== Multidrug export protein EmrB (emrB) in Escherichia coli ==

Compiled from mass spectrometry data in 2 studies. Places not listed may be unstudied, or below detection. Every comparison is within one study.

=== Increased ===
Escherichia coli ATCC 25922 grown to early stationary phase in Mueller-Hinton broth; nitroxoline-resistant mutant M1 vs wild type: 18-fold (n=4)
Escherichia coli ATCC 25922 grown to early stationary phase in Mueller-Hinton broth; nitroxoline-resistant mutant M7 vs wild type: 9.3-fold (n=4)
Escherichia coli ATCC 25922 grown to early stationary phase in Mueller-Hinton broth; nitroxoline-resistant mutant M10 vs wild type: 7.7-fold (n=4)
Escherichia coli ATCC 25922 cells grown in LB to early stationary phase; corramycin (0.125x MIC) vs DMSO: 2-fold (n=4)